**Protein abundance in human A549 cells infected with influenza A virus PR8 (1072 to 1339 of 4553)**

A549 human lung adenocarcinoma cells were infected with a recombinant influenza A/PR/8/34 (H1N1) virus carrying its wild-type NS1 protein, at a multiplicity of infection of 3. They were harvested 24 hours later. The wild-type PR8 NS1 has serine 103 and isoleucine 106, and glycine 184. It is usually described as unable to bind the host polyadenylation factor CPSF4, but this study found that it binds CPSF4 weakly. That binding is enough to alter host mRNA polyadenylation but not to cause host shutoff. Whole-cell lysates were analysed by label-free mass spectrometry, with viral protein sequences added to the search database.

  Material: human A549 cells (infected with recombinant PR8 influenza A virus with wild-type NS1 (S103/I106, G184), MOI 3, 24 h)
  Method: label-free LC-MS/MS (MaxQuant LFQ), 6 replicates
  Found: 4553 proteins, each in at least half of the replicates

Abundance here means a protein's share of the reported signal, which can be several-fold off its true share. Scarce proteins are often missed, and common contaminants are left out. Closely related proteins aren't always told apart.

{"gene_name": "NUP133", "description": "Nuclear pore complex protein Nup133", "abundance (ppm)": 150}
{"gene_name": "CNOT1", "description": "CCR4-NOT transcription complex subunit 1", "abundance (ppm)": 150}
{"gene_name": "H1-10", "description": "Histone H1.10", "abundance (ppm)": 150}
{"gene_name": "ATPAF1", "description": "ATP synthase mitochondrial F1 complex assembly factor 1", "abundance (ppm)": 150}
{"gene_name": "SNX3", "description": "Sorting nexin-3", "abundance (ppm)": 150}
{"gene_name": "GBE1", "description": "1,4-alpha-glucan-branching enzyme", "abundance (ppm)": 150}
{"gene_name": "EIF4E", "description": "Eukaryotic translation initiation factor 4E", "abundance (ppm)": 150}
{"gene_name": "TSN", "description": "Translin", "abundance (ppm)": 150}
{"gene_name": "TES", "description": "Testin", "abundance (ppm)": 150}
{"gene_name": "RAD23B", "description": "UV excision repair protein RAD23 homolog B", "abundance (ppm)": 150}
{"gene_name": "FERMT2", "description": "Fermitin family homolog 2", "abundance (ppm)": 150}
{"gene_name": "DHX29", "description": "ATP-dependent RNA helicase DHX29", "abundance (ppm)": 150}
{"gene_name": "U2SURP", "description": "U2 snRNP-associated SURP motif-containing protein", "abundance (ppm)": 150}
{"gene_name": "NDUFB10", "description": "NADH dehydrogenase [ubiquinone] 1 beta subcomplex subunit 10", "abundance (ppm)": 140}
{"gene_name": "GSN", "description": "Gelsolin", "abundance (ppm)": 140}
{"gene_name": "TSNAX", "description": "Translin-associated protein X", "abundance (ppm)": 140}
{"gene_name": "MCTS1", "description": "Malignant T-cell-amplified sequence 1", "abundance (ppm)": 140}
{"gene_name": "BLMH", "description": "Bleomycin hydrolase", "abundance (ppm)": 140}
{"gene_name": "EIF3K", "description": "Eukaryotic translation initiation factor 3 subunit K", "abundance (ppm)": 140}
{"gene_name": "CLPX", "description": "ATP-dependent clpX-like chaperone, mitochondrial", "abundance (ppm)": 140}
{"gene_name": "ACOT1", "description": "Acyl-coenzyme A thioesterase 1", "abundance (ppm)": 140}
{"gene_name": "HMGCS1", "description": "Hydroxymethylglutaryl-CoA synthase, cytoplasmic", "abundance (ppm)": 140}
{"gene_name": "EIF1AX/EIF1AY", "description": "Eukaryotic translation initiation factor 1A, X-chromosomal", "abundance (ppm)": 140}
{"gene_name": "TOR1AIP1", "description": "Torsin-1A-interacting protein 1", "abundance (ppm)": 140}
{"gene_name": "DECR1", "description": "2,4-dienoyl-CoA reductase [(3E)-enoyl-CoA-producing], mitochondrial", "abundance (ppm)": 140}
{"gene_name": "DIABLO", "description": "Diablo IAP-binding mitochondrial protein", "abundance (ppm)": 140}
{"gene_name": "NANS", "description": "N-acetylneuraminate-9-phosphate synthase", "abundance (ppm)": 140}
{"gene_name": "MGST1", "description": "Microsomal glutathione S-transferase 1", "abundance (ppm)": 140}
{"gene_name": "ARHGEF1", "description": "Rho guanine nucleotide exchange factor 1", "abundance (ppm)": 140}
{"gene_name": "CNPY2", "description": "Protein canopy homolog 2", "abundance (ppm)": 140}
{"gene_name": "PTPN11", "description": "Tyrosine-protein phosphatase non-receptor type 11", "abundance (ppm)": 140}
{"gene_name": "KPNA3", "description": "Importin subunit alpha-4", "abundance (ppm)": 140}
{"gene_name": "HADH", "description": "Hydroxyacyl-coenzyme A dehydrogenase, mitochondrial", "abundance (ppm)": 140}
{"gene_name": "TST", "description": "Thiosulfate sulfurtransferase", "abundance (ppm)": 140}
{"gene_name": "LUC7L3", "description": "Luc7-like protein 3", "abundance (ppm)": 140}
{"gene_name": "AIDA", "description": "Axin interactor, dorsalization-associated protein", "abundance (ppm)": 140}
{"gene_name": "ITGAV", "description": "Integrin alpha-V", "abundance (ppm)": 140}
{"gene_name": "NT5C2", "description": "Cytosolic purine 5'-nucleotidase", "abundance (ppm)": 140}
{"gene_name": "PLA2G4A", "description": "Cytosolic phospholipase A2", "abundance (ppm)": 140}
{"gene_name": "FDPS", "description": "Farnesyl pyrophosphate synthase", "abundance (ppm)": 140}
{"gene_name": "EPB41L1", "description": "Band 4.1-like protein 1", "abundance (ppm)": 140}
{"gene_name": "EGFR", "description": "Epidermal growth factor receptor", "abundance (ppm)": 140}
{"gene_name": "STAU1", "description": "Double-stranded RNA-binding protein Staufen homolog 1", "abundance (ppm)": 140}
{"gene_name": "NDUFA10", "description": "NADH dehydrogenase [ubiquinone] 1 alpha subcomplex subunit 10, mitochondrial", "abundance (ppm)": 140}
{"gene_name": "EHD2", "description": "EH domain-containing protein 2", "abundance (ppm)": 140}
{"gene_name": "PSPH", "description": "Phosphoserine phosphatase", "abundance (ppm)": 140}
{"gene_name": "NIPSNAP1", "description": "Protein NipSnap homolog 1", "abundance (ppm)": 140}
{"gene_name": "NUP205", "description": "Nuclear pore complex protein Nup205", "abundance (ppm)": 140}
{"gene_name": "SAMM50", "description": "Sorting and assembly machinery component 50 homolog", "abundance (ppm)": 140}
{"gene_name": "SEC23A", "description": "Protein transport protein Sec23A", "abundance (ppm)": 140}
{"gene_name": "HNRNPH2", "description": "Heterogeneous nuclear ribonucleoprotein H2", "abundance (ppm)": 140}
{"gene_name": "MRPS22", "description": "Small ribosomal subunit protein mS22", "abundance (ppm)": 140}
{"gene_name": "TECR", "description": "Very-long-chain enoyl-CoA reductase", "abundance (ppm)": 140}
{"gene_name": "SNX5", "description": "Sorting nexin-5", "abundance (ppm)": 140}
{"gene_name": "METAP2", "description": "Methionine aminopeptidase 2", "abundance (ppm)": 140}
{"gene_name": "PTGES3", "description": "Prostaglandin E synthase 3", "abundance (ppm)": 140}
{"gene_name": "RCC2", "description": "Protein RCC2", "abundance (ppm)": 140}
{"gene_name": "TUBA4A", "description": "Tubulin alpha-4A chain", "abundance (ppm)": 140}
{"gene_name": "CSNK2A2", "description": "Casein kinase II subunit alpha'", "abundance (ppm)": 140}
{"gene_name": "HSPBP1", "description": "Hsp70-binding protein 1", "abundance (ppm)": 140}
{"gene_name": "OPA1", "description": "Dynamin-like GTPase OPA1, mitochondrial", "abundance (ppm)": 140}
{"gene_name": "ACADM", "description": "Medium-chain specific acyl-CoA dehydrogenase, mitochondrial", "abundance (ppm)": 140}
{"gene_name": "MX1", "description": "Interferon-induced GTP-binding protein Mx1", "abundance (ppm)": 140}
{"gene_name": "ATP6V1B2", "description": "V-type proton ATPase subunit B, brain isoform", "abundance (ppm)": 140}
{"gene_name": "DBNL", "description": "Drebrin-like protein", "abundance (ppm)": 140}
{"gene_name": "CYB5A", "description": "Cytochrome b5", "abundance (ppm)": 140}
{"gene_name": "CHCHD3", "description": "MICOS complex subunit MIC19", "abundance (ppm)": 140}
{"gene_name": "PRKAR1A", "description": "cAMP-dependent protein kinase type I-alpha regulatory subunit", "abundance (ppm)": 130}
{"gene_name": "PBK", "description": "Lymphokine-activated killer T-cell-originated protein kinase", "abundance (ppm)": 130}
{"gene_name": "SLC25A24", "description": "Mitochondrial adenyl nucleotide antiporter SLC25A24", "abundance (ppm)": 130}
{"gene_name": "SH3KBP1", "description": "SH3 domain-containing kinase-binding protein 1", "abundance (ppm)": 130}
{"gene_name": "MYG1", "description": "MYG1 exonuclease", "abundance (ppm)": 130}
{"gene_name": "GATC", "description": "Glutamyl-tRNA(Gln) amidotransferase subunit C, mitochondrial", "abundance (ppm)": 130}
{"gene_name": "CAT", "description": "Catalase", "abundance (ppm)": 130}
{"gene_name": "TNKS1BP1", "description": "182 kDa tankyrase-1-binding protein", "abundance (ppm)": 130}
{"gene_name": "PUS7", "description": "Pseudouridylate synthase 7 homolog", "abundance (ppm)": 130}
{"gene_name": "EMD", "description": "Emerin", "abundance (ppm)": 130}
{"gene_name": "RPS27L", "description": "Ribosomal protein eS27-like", "abundance (ppm)": 130}
{"gene_name": "HIBADH", "description": "3-hydroxyisobutyrate dehydrogenase, mitochondrial", "abundance (ppm)": 130}
{"gene_name": "RO60", "description": "RNA-binding protein RO60", "abundance (ppm)": 130}
{"gene_name": "ACAT2", "description": "Acetyl-CoA acetyltransferase, cytosolic", "abundance (ppm)": 130}
{"gene_name": "CIAPIN1", "description": "Anamorsin", "abundance (ppm)": 130}
{"gene_name": "IKBIP", "description": "Inhibitor of nuclear factor kappa-B kinase-interacting protein", "abundance (ppm)": 130}
{"gene_name": "PPP5C", "description": "Serine/threonine-protein phosphatase 5", "abundance (ppm)": 130}
{"gene_name": "STOM", "description": "Stomatin", "abundance (ppm)": 130}
{"gene_name": "PHPT1", "description": "14 kDa phosphohistidine phosphatase", "abundance (ppm)": 130}
{"gene_name": "MAGOHB", "description": "Protein mago nashi homolog 2", "abundance (ppm)": 130}
{"gene_name": "AFG3L2", "description": "Mitochondrial inner membrane m-AAA protease component AFG3L2", "abundance (ppm)": 130}
{"gene_name": "POLR2B", "description": "DNA-directed RNA polymerase II subunit RPB2", "abundance (ppm)": 130}
{"gene_name": "SRP9", "description": "Signal recognition particle 9 kDa protein", "abundance (ppm)": 130}
{"gene_name": "NDUFA13", "description": "NADH dehydrogenase [ubiquinone] 1 alpha subcomplex subunit 13", "abundance (ppm)": 130}
{"gene_name": "PDS5A", "description": "Sister chromatid cohesion protein PDS5 homolog A", "abundance (ppm)": 130}
{"gene_name": "ME2", "description": "NAD-dependent malic enzyme, mitochondrial", "abundance (ppm)": 130}
{"gene_name": "ARPC5", "description": "Actin-related protein 2/3 complex subunit 5", "abundance (ppm)": 130}
{"gene_name": "TRIP13", "description": "Pachytene checkpoint protein 2 homolog", "abundance (ppm)": 130}
{"gene_name": "MLEC", "description": "Malectin", "abundance (ppm)": 130}
{"gene_name": "AGFG1", "description": "Arf-GAP domain and FG repeat-containing protein 1", "abundance (ppm)": 130}
{"gene_name": "LACTB", "description": "Serine beta-lactamase-like protein LACTB, mitochondrial", "abundance (ppm)": 130}
{"gene_name": "CAPZA2", "description": "F-actin-capping protein subunit alpha-2", "abundance (ppm)": 130}
{"gene_name": "HKDC1", "description": "Hexokinase HKDC1", "abundance (ppm)": 130}
{"gene_name": "COPS3", "description": "COP9 signalosome complex subunit 3", "abundance (ppm)": 130}
{"gene_name": "ELAC2", "description": "Zinc phosphodiesterase ELAC protein 2", "abundance (ppm)": 130}
{"gene_name": "ATP5PF", "description": "ATP synthase peripheral stalk subunit F6, mitochondrial", "abundance (ppm)": 130}
{"gene_name": "PRKAR2A", "description": "cAMP-dependent protein kinase type II-alpha regulatory subunit", "abundance (ppm)": 130}
{"gene_name": "ZFR", "description": "Zinc finger RNA-binding protein", "abundance (ppm)": 130}
{"gene_name": "NUP98", "description": "Nuclear pore complex protein Nup98-Nup96", "abundance (ppm)": 130}
{"gene_name": "SNX12", "description": "Sorting nexin-12", "abundance (ppm)": 130}
{"gene_name": "PSMD4", "description": "26S proteasome non-ATPase regulatory subunit 4", "abundance (ppm)": 130}
{"gene_name": "CLIC4", "description": "Chloride intracellular channel protein 4", "abundance (ppm)": 130}
{"gene_name": "WDR12", "description": "Ribosome biogenesis protein WDR12", "abundance (ppm)": 130}
{"gene_name": "USP39", "description": "Ubiquitin carboxyl-terminal hydrolase 39", "abundance (ppm)": 130}
{"gene_name": "DIS3", "description": "Exosome complex exonuclease RRP44", "abundance (ppm)": 130}
{"gene_name": "NIP7", "description": "60S ribosome subunit biogenesis protein NIP7 homolog", "abundance (ppm)": 130}
{"gene_name": "DRG1", "description": "Developmentally-regulated GTP-binding protein 1", "abundance (ppm)": 130}
{"gene_name": "TSFM", "description": "Elongation factor Ts, mitochondrial", "abundance (ppm)": 130}
{"gene_name": "PLS1", "description": "Plastin-1", "abundance (ppm)": 130}
{"gene_name": "SGPL1", "description": "Sphingosine-1-phosphate lyase 1", "abundance (ppm)": 130}
{"gene_name": "CLINT1", "description": "Clathrin interactor 1", "abundance (ppm)": 130}
{"gene_name": "TUBB6", "description": "Tubulin beta-6 chain", "abundance (ppm)": 130}
{"gene_name": "SRSF10", "description": "Serine/arginine-rich splicing factor 10", "abundance (ppm)": 130}
{"gene_name": "NCAPG", "description": "Condensin complex subunit 3", "abundance (ppm)": 130}
{"gene_name": "EXOSC10", "description": "Exosome complex component 10", "abundance (ppm)": 130}
{"gene_name": "PSMD9", "description": "26S proteasome non-ATPase regulatory subunit 9", "abundance (ppm)": 120}
{"gene_name": "PFDN5", "description": "Prefoldin subunit 5", "abundance (ppm)": 120}
{"gene_name": "NDUFB4", "description": "NADH dehydrogenase [ubiquinone] 1 beta subcomplex subunit 4", "abundance (ppm)": 120}
{"gene_name": "AK1", "description": "Adenylate kinase isoenzyme 1", "abundance (ppm)": 120}
{"gene_name": "PPP2CB", "description": "Serine/threonine-protein phosphatase 2A catalytic subunit beta isoform", "abundance (ppm)": 120}
{"gene_name": "DYNC1LI2", "description": "Cytoplasmic dynein 1 light intermediate chain 2", "abundance (ppm)": 120}
{"gene_name": "NRDC", "description": "Nardilysin", "abundance (ppm)": 120}
{"gene_name": "CTSB", "description": "Cathepsin B", "abundance (ppm)": 120}
{"gene_name": "SLC25A1", "description": "Tricarboxylate transport protein, mitochondrial", "abundance (ppm)": 120}
{"gene_name": "PFDN2", "description": "Prefoldin subunit 2", "abundance (ppm)": 120}
{"gene_name": "BEND5", "description": "BEN domain-containing protein 5", "abundance (ppm)": 120}
{"gene_name": "UTP4", "description": "U3 small nucleolar RNA-associated protein 4 homolog", "abundance (ppm)": 120}
{"gene_name": "IPO9", "description": "Importin-9", "abundance (ppm)": 120}
{"gene_name": "ATP5ME", "description": "ATP synthase F(0) complex subunit e, mitochondrial", "abundance (ppm)": 120}
{"gene_name": "NUP153", "description": "Nuclear pore complex protein Nup153", "abundance (ppm)": 120}
{"gene_name": "PSPC1", "description": "Paraspeckle component 1", "abundance (ppm)": 120}
{"gene_name": "TSR1", "description": "Pre-rRNA-processing protein TSR1 homolog", "abundance (ppm)": 120}
{"gene_name": "ACOT13", "description": "Acyl-coenzyme A thioesterase 13", "abundance (ppm)": 120}
{"gene_name": "MAT2B", "description": "Methionine adenosyltransferase 2 subunit beta", "abundance (ppm)": 120}
{"gene_name": "TBL2", "description": "Transducin beta-like protein 2", "abundance (ppm)": 120}
{"gene_name": "ILK", "description": "Scaffold protein ILK", "abundance (ppm)": 120}
{"gene_name": "HTATSF1", "description": "17S U2 SnRNP complex component HTATSF1", "abundance (ppm)": 120}
{"gene_name": "UQCRQ", "description": "Cytochrome b-c1 complex subunit 8", "abundance (ppm)": 120}
{"gene_name": "PCBP2", "description": "Poly(rC)-binding protein 2", "abundance (ppm)": 120}
{"gene_name": "MTA2", "description": "Metastasis-associated protein MTA2", "abundance (ppm)": 120}
{"gene_name": "EEF1E1", "description": "Eukaryotic translation elongation factor 1 epsilon-1", "abundance (ppm)": 120}
{"gene_name": "SYAP1", "description": "Synapse-associated protein 1", "abundance (ppm)": 120}
{"gene_name": "DERA", "description": "Deoxyribose-phosphate aldolase", "abundance (ppm)": 120}
{"gene_name": "PLAA", "description": "Phospholipase A-2-activating protein", "abundance (ppm)": 120}
{"gene_name": "FLOT2", "description": "Flotillin-2", "abundance (ppm)": 120}
{"gene_name": "CORO1B", "description": "Coronin-1B", "abundance (ppm)": 120}
{"gene_name": "PSMF1", "description": "Proteasome inhibitor PI31 subunit", "abundance (ppm)": 120}
{"gene_name": "CCDC124", "description": "Coiled-coil domain-containing protein 124", "abundance (ppm)": 120}
{"gene_name": "RAB3GAP2", "description": "Rab3 GTPase-activating protein non-catalytic subunit", "abundance (ppm)": 120}
{"gene_name": "S100P", "description": "Protein S100-P", "abundance (ppm)": 120}
{"gene_name": "TBRG4", "description": "FAST kinase domain-containing protein 4", "abundance (ppm)": 120}
{"gene_name": "CNN3", "description": "Calponin-3", "abundance (ppm)": 120}
{"gene_name": "LIG1", "description": "DNA ligase 1", "abundance (ppm)": 120}
{"gene_name": "NPLOC4", "description": "Nuclear protein localization protein 4 homolog", "abundance (ppm)": 120}
{"gene_name": "TPP2", "description": "Tripeptidyl-peptidase 2", "abundance (ppm)": 120}
{"gene_name": "SNRPB2", "description": "U2 small nuclear ribonucleoprotein B''", "abundance (ppm)": 120}
{"gene_name": "EEA1", "description": "Early endosome antigen 1", "abundance (ppm)": 120}
{"gene_name": "MRE11", "description": "Double-strand break repair protein MRE11", "abundance (ppm)": 120}
{"gene_name": "SNU13", "description": "NHP2-like protein 1", "abundance (ppm)": 120}
{"gene_name": "NAXE", "description": "NAD(P)H-hydrate epimerase", "abundance (ppm)": 120}
{"gene_name": "PLRG1", "description": "Pleiotropic regulator 1", "abundance (ppm)": 120}
{"gene_name": "RAB21", "description": "Ras-related protein Rab-21", "abundance (ppm)": 120}
{"gene_name": "CYRIB", "description": "CYFIP-related Rac1 interactor B", "abundance (ppm)": 120}
{"gene_name": "SKP1", "description": "S-phase kinase-associated protein 1", "abundance (ppm)": 120}
{"gene_name": "FTSJ3", "description": "pre-rRNA 2'-O-ribose RNA methyltransferase FTSJ3", "abundance (ppm)": 120}
{"gene_name": "OASL", "description": "2'-5'-oligoadenylate synthase-like protein", "abundance (ppm)": 120}
{"gene_name": "NLRP2", "description": "NACHT, LRR and PYD domains-containing protein 2", "abundance (ppm)": 120}
{"gene_name": "RBM28", "description": "RNA-binding protein 28", "abundance (ppm)": 120}
{"gene_name": "GNL3", "description": "Guanine nucleotide-binding protein-like 3", "abundance (ppm)": 120}
{"gene_name": "APEH", "description": "Acylamino-acid-releasing enzyme", "abundance (ppm)": 120}
{"gene_name": "SART3", "description": "Spliceosome associated factor 3, U4/U6 recycling protein", "abundance (ppm)": 110}
{"gene_name": "KRT19", "description": "Keratin, type I cytoskeletal 19", "abundance (ppm)": 110}
{"gene_name": "DPY30", "description": "Protein dpy-30 homolog", "abundance (ppm)": 110}
{"gene_name": "ABR", "description": "Active breakpoint cluster region-related protein", "abundance (ppm)": 110}
{"gene_name": "PCK2", "description": "Phosphoenolpyruvate carboxykinase [GTP], mitochondrial", "abundance (ppm)": 110}
{"gene_name": "TXNDC12", "description": "Thioredoxin domain-containing protein 12", "abundance (ppm)": 110}
{"gene_name": "SH3BGRL3", "description": "SH3 domain-binding glutamic acid-rich-like protein 3", "abundance (ppm)": 110}
{"gene_name": "NDUFS2", "description": "NADH dehydrogenase [ubiquinone] iron-sulfur protein 2, mitochondrial", "abundance (ppm)": 110}
{"gene_name": "PPP2R2A", "description": "Serine/threonine-protein phosphatase 2A 55 kDa regulatory subunit B alpha isoform", "abundance (ppm)": 110}
{"gene_name": "VAPB", "description": "Vesicle-associated membrane protein-associated protein B/C", "abundance (ppm)": 110}
{"gene_name": "EPS8L2", "description": "Epidermal growth factor receptor kinase substrate 8-like protein 2", "abundance (ppm)": 110}
{"gene_name": "CBR3", "description": "Carbonyl reductase [NADPH] 3", "abundance (ppm)": 110}
{"gene_name": "AK4", "description": "Adenylate kinase 4, mitochondrial", "abundance (ppm)": 110}
{"gene_name": "TFAM", "description": "Transcription factor A, mitochondrial", "abundance (ppm)": 110}
{"gene_name": "SUMO1", "description": "Small ubiquitin-related modifier 1", "abundance (ppm)": 110}
{"gene_name": "FN3KRP", "description": "Ketosamine-3-kinase", "abundance (ppm)": 110}
{"gene_name": "SCFD1", "description": "Sec1 family domain-containing protein 1", "abundance (ppm)": 110}
{"gene_name": "TKFC", "description": "Triokinase/FMN cyclase", "abundance (ppm)": 110}
{"gene_name": "SF3A2", "description": "Splicing factor 3A subunit 2", "abundance (ppm)": 110}
{"gene_name": "RPL30", "description": "Large ribosomal subunit protein eL30", "abundance (ppm)": 110}
{"gene_name": "PPP6C", "description": "Serine/threonine-protein phosphatase 6 catalytic subunit", "abundance (ppm)": 110}
{"gene_name": "MRPL11", "description": "Large ribosomal subunit protein uL11m", "abundance (ppm)": 110}
{"gene_name": "VPS4B", "description": "Vacuolar protein sorting-associated protein 4B", "abundance (ppm)": 110}
{"gene_name": "DSG2", "description": "Desmoglein-2", "abundance (ppm)": 110}
{"gene_name": "NOC3L", "description": "Nucleolar complex protein 3 homolog", "abundance (ppm)": 110}
{"gene_name": "PSMD10", "description": "26S proteasome non-ATPase regulatory subunit 10", "abundance (ppm)": 110}
{"gene_name": "SARS1", "description": "Serine--tRNA ligase, cytoplasmic", "abundance (ppm)": 110}
{"gene_name": "JUP", "description": "Junction plakoglobin", "abundance (ppm)": 110}
{"gene_name": "TFG", "description": "Protein TFG", "abundance (ppm)": 110}
{"gene_name": "POFUT1", "description": "GDP-fucose protein O-fucosyltransferase 1", "abundance (ppm)": 110}
{"gene_name": "MPST", "description": "3-mercaptopyruvate sulfurtransferase", "abundance (ppm)": 110}
{"gene_name": "RPL7L1", "description": "Ribosomal protein uL30-like", "abundance (ppm)": 110}
{"gene_name": "DNAJC9", "description": "DnaJ homolog subfamily C member 9", "abundance (ppm)": 110}
{"gene_name": "AP3D1", "description": "AP-3 complex subunit delta-1", "abundance (ppm)": 110}
{"gene_name": "GFUS", "description": "GDP-L-fucose synthase", "abundance (ppm)": 110}
{"gene_name": "SCRN1", "description": "Secernin-1", "abundance (ppm)": 110}
{"gene_name": "AARSD1", "description": "Alanyl-tRNA editing protein Aarsd1", "abundance (ppm)": 110}
{"gene_name": "THOC2", "description": "THO complex subunit 2", "abundance (ppm)": 110}
{"gene_name": "SCO1", "description": "Protein SCO1 homolog, mitochondrial", "abundance (ppm)": 110}
{"gene_name": "AP2A2", "description": "AP-2 complex subunit alpha-2", "abundance (ppm)": 110}
{"gene_name": "TIAL1", "description": "Nucleolysin TIAR", "abundance (ppm)": 110}
{"gene_name": "CD2AP", "description": "CD2-associated protein", "abundance (ppm)": 110}
{"gene_name": "CUL3", "description": "Cullin-3", "abundance (ppm)": 110}
{"gene_name": "MACROH2A2", "description": "Core histone macro-H2A.2", "abundance (ppm)": 110}
{"gene_name": "PDCD10", "description": "Programmed cell death protein 10", "abundance (ppm)": 110}
{"gene_name": "RAB1B", "description": "Ras-related protein Rab-1B", "abundance (ppm)": 110}
{"gene_name": "PPME1", "description": "Protein phosphatase methylesterase 1", "abundance (ppm)": 110}
{"gene_name": "POLD1", "description": "DNA polymerase delta catalytic subunit", "abundance (ppm)": 110}
{"gene_name": "UBE2Z", "description": "Ubiquitin-conjugating enzyme E2 Z", "abundance (ppm)": 110}
{"gene_name": "DAP3", "description": "Small ribosomal subunit protein mS29", "abundance (ppm)": 110}
{"gene_name": "SEPTIN10", "description": "Septin-10", "abundance (ppm)": 110}
{"gene_name": "QNG1", "description": "Queuosine 5'-phosphate N-glycosylase/hydrolase", "abundance (ppm)": 110}
{"gene_name": "SAR1A", "description": "Small COPII coat GTPase SAR1A", "abundance (ppm)": 110}
{"gene_name": "RBM25", "description": "RNA-binding protein 25", "abundance (ppm)": 110}
{"gene_name": "BAIAP2L1", "description": "BAR/IMD domain-containing adapter protein 2-like 1", "abundance (ppm)": 110}
{"gene_name": "RNGTT", "description": "mRNA-capping enzyme", "abundance (ppm)": 110}
{"gene_name": "VBP1", "description": "Prefoldin subunit 3", "abundance (ppm)": 110}
{"gene_name": "CYB5B", "description": "Cytochrome b5 type B", "abundance (ppm)": 110}
{"gene_name": "IGBP1", "description": "Immunoglobulin-binding protein 1", "abundance (ppm)": 110}
{"gene_name": "ERLIN1", "description": "Erlin-1", "abundance (ppm)": 110}
{"gene_name": "UTRN", "description": "Utrophin", "abundance (ppm)": 110}
{"gene_name": "MAGED2", "description": "Melanoma-associated antigen D2", "abundance (ppm)": 110}
{"gene_name": "NCAPH", "description": "Condensin complex subunit 2", "abundance (ppm)": 110}
{"gene_name": "H1-0", "description": "Histone H1.0", "abundance (ppm)": 100}
{"gene_name": "ADISSP", "description": "Adipose-secreted signaling protein", "abundance (ppm)": 100}
{"gene_name": "ARPC1A", "description": "Actin-related protein 2/3 complex subunit 1A", "abundance (ppm)": 100}
{"gene_name": "GRB2", "description": "Growth factor receptor-bound protein 2", "abundance (ppm)": 100}
{"gene_name": "PARN", "description": "Poly(A)-specific ribonuclease PARN", "abundance (ppm)": 100}
{"gene_name": "NUP107", "description": "Nuclear pore complex protein Nup107", "abundance (ppm)": 100}
{"gene_name": "YLPM1", "description": "YLP motif-containing protein 1", "abundance (ppm)": 100}
{"gene_name": "U2AF1", "description": "Splicing factor U2AF 35 kDa subunit", "abundance (ppm)": 100}
{"gene_name": "ERLIN2", "description": "Erlin-2", "abundance (ppm)": 100}
{"gene_name": "EBNA1BP2", "description": "Probable rRNA-processing protein EBP2", "abundance (ppm)": 100}
{"gene_name": "VDAC3", "description": "Non-selective voltage-gated ion channel VDAC3", "abundance (ppm)": 100}
{"gene_name": "MOB1A", "description": "MOB kinase activator 1A", "abundance (ppm)": 100}
{"gene_name": "SEC61B", "description": "Protein transport protein Sec61 subunit beta", "abundance (ppm)": 100}
{"gene_name": "TUBB2A", "description": "Tubulin beta-2A chain", "abundance (ppm)": 100}
{"gene_name": "LBR", "description": "Delta(14)-sterol reductase LBR", "abundance (ppm)": 100}
{"gene_name": "RDH11", "description": "Retinol dehydrogenase 11", "abundance (ppm)": 100}
{"gene_name": "EIF1/EIF1B", "description": "Eukaryotic translation initiation factor 1", "abundance (ppm)": 100}
{"gene_name": "PITPNB", "description": "Phosphatidylinositol transfer protein beta isoform", "abundance (ppm)": 100}
{"gene_name": "SF3B4", "description": "Splicing factor 3B subunit 4", "abundance (ppm)": 100}
{"gene_name": "MCCC2", "description": "Methylcrotonoyl-CoA carboxylase beta chain, mitochondrial", "abundance (ppm)": 100}
{"gene_name": "ALDH16A1", "description": "Aldehyde dehydrogenase family 16 member A1", "abundance (ppm)": 100}
{"gene_name": "THOP1", "description": "Thimet oligopeptidase", "abundance (ppm)": 100}
{"gene_name": "WDR43", "description": "WD repeat-containing protein 43", "abundance (ppm)": 100}
{"gene_name": "DNAJB11", "description": "DnaJ homolog subfamily B member 11", "abundance (ppm)": 100}
{"gene_name": "RRS1", "description": "Ribosome biogenesis regulatory protein homolog", "abundance (ppm)": 100}
{"gene_name": "COPS6", "description": "COP9 signalosome complex subunit 6", "abundance (ppm)": 100}
{"gene_name": "LSM2", "description": "U6 snRNA-associated Sm-like protein LSm2", "abundance (ppm)": 100}
{"gene_name": "POP1", "description": "Ribonucleases P/MRP protein subunit POP1", "abundance (ppm)": 100}